== Nitrososphaera viennensis sir, Putative ferredoxin-dependent sulfite reductase ==

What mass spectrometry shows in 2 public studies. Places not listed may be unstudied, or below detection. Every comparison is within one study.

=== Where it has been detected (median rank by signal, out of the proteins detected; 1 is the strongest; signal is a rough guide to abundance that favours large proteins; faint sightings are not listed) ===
cultured cells | #410 of 1100 (2 studies, 220 to 600)

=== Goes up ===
Nitrososphaera viennensis strain EN76 cultures; 0.1 mM vs 2 mM inorganic carbon, with catalase: 1.5× (n=9)
Nitrososphaera viennensis strain EN76 cultures; 0 mM vs 0.25 mM inorganic carbon, with pyruvate: 1.7× (n=5)